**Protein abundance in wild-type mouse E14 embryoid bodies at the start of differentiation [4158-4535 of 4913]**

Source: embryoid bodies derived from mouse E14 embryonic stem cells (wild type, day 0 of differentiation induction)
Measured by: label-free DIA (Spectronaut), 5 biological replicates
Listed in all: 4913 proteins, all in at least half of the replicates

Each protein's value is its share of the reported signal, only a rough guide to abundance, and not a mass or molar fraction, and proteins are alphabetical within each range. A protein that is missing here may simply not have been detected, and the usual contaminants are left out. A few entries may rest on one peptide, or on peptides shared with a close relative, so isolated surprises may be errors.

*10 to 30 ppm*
Aak1
Abcb10
Abcb6
Aebp2
Akt2
Ankrd13a
Asap2
Cdh3
Commd5
Coq7
Csnk1d
Dcaf7
Dhx40
Dnajc19
Dolpp1
Dpysl5
Enox1
Gpc4
Gstz1
Hars2
Haus3
Hmgcl
Ina
Ivns1abp
Kdelr1
Lxn
Mcee
Med25
Mgmt
Mkln1
Mon2
Mrpl27
Mrpl42
Mrrf
Ntpcr
Pcgf6
Pea15
Polr3b
Polr3c
Ppfibp1
Ppm1f
Prmt6
Rad51c
Rbm45
Resf1
Rfx1
Rpp25
Sap30
Sar1b
Sccpdh
Stx4
Tgs1
Ugp2
Zscan10

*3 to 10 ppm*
Abhd5
Acbd6
Acss1
Acss2
Actr5
Adar
Adck1
Agpat5
Aktip
Ano6
Apaf1
Aplf
Arhgap12
Arhgap5
Arl2bp
Arnt
Asb6
Atad5
Atf2
Atf7ip
Atg16l1
Atg5
Atxn3
Aurka
Bag1
Bard1
Bcl2l1
Bclaf3
Bcs1l
Bin2
Bod1l
Bora
Brca1
Bst2
Bub1
Ca3
Carmil1
Ccdc51
Ccdc9
Ccdc90b
Ccdc93
Ccnl2
Cdc20
Cdc42bpb
Cdca2
Cdkal1
Cdyl2
Cenph
Cenpp
Cers2
Cert1
Cfb
Cirbp
Cmtm4
Cmtr1
Cog3
Cog7
Commd8
Comp
Cox15
Cpped1
Crabp1
Cwf19l2
Cyb5r1
Cyp20a1
Cyth1
D2hgdh
Ddx24
Ddx28
Ddx31
Ddx4
Dgcr8
Dhdh
Dhx32
Dicer1
Dip2b
Dipk2a
Drosha
Dus3l
Dusp12
Dusp3
Dym
Ecd
Eci2
Ell
Elp6
Epcam
Epha4
Epn2
Exoc1
Exoc5
Exoc7
Fam118b
Fam76a
Fastkd2
Fbxo21
Fhod1
Fsd1
Gaa
Galnt7
Gdf3
Gigyf1
Gle1
Glrx2
Glt8d1
Gm2a
Gnaq
Gng3
Golga7
Golm1
Gon4l
Gosr1
Gosr2
Gpatch4
Gspt2
Gtf2h4
Gtf2h5
Gtf3c2
Gusb
H2-D1
H2bc1
Heatr5b
Hint3
Hltf
Hmg20b
Hook2
Hsdl2
Htt
Ifi30
Ikbip
Ilvbl
Inpp1
Inppl1
Ints14
Ints15
Iqcb1
Irak3
Irf2bp2
Itch
Itgb5
Kdm5c
Klc1
Klf13
Kmt2b
Kptn
Krt19
Krtcap2
Lcmt2
Ldb1
Lemd3
Lias
Lire1
Lmf2
Lsr
Lztfl1
Macrod1
Map7d1
Mapkapk3
Mastl
Mcat
Mcfd2
Mcm10
Mcrs1
Mcu
Med12
Med24
Med27
Mettl13
Mettl2
Mga
Mgme1
Mia2
Mllt11
Mmgt1
Mms22l
Morc2a
Mreg
Mrpl51
Mtcl1
Mtmr2
Mtnd4
Mycbp2
Myh4
Myo10
Myo18a
Nbn
Ncapd3
Ncor1
Ncor2
Nedd1
Nfs1
Nfx1
Nit1
Noa1
Npat
Npc1
Npepl1
Nudt10/Nudt11/Nudt4
Ogfod1
Oxnad1
Pafah2
Papss1
Paxip1
Pcnt
Pex5
Phf10
Pias4
Pinx1
Pithd1
Pkn2
Pla2g15
Plekhh1
Pls1
Pofut1
Pole4
Polr3g
Ppp1r1a
Prepl
Prkab1
Prodh
Ptcd2
Pwwp3a
Q8BGC1 UPF0489 protein C5orf22 homolog
Q9CPS8 Small membrane A-kinase anchor protein
Q9CYI0 Protein Njmu-R1
Qrsl1
Rabep1
Rabepk
Ralgps2
Ranbp17
Rbbp9
Rbp1
Rdh13
Reep5
Relch
Rhog
Ripk3
Rnf126
Rnf214
Rnf7
Rock1
Rock2
Rtf2
Rtn4ip1
Rxrb
Sdc1
Sdf2
Sdhaf2
Senp1
Setd2
Setx
Sh3gl2
Shc1
Shprh
Sirt2
Slbp
Slc12a2
Slc20a2
Slc25a10
Slc35a1
Slc39a7
Slc4a7
Slc9a1
Slu7
Smarcc2
Smc6
Smg6
Smg8
Snapin
Sp3
Spg21
Spns1
Stat2
Stxbp1
Stxbp3
Syce1
Szrd1
Taf5
Taf6
Tax1bp3
Tbcel
Tbk1
Tbpl1
Tcf15
Tcf25
Tdrd3
Tent4b
Terf2ip
Tlk2
Tm7sf2
Tmem254
Tmem9
Tmx4
Tomm7
Tor1b
Trap1a
Trappc12
Trim26
Trim27
Ttc33
Tut4
Tyw1
Ubr2
Usp22
Usp24
Usp38
Utp23
Vcpip1
Virma
Vps18
Vps35l
Vps41
Wdr48
Wdr62
Xpo6
Yju2
Ylpm1
Zc3h8
Zfp292
Zfpl1
Znf423
Znf532
Znf598
Znf771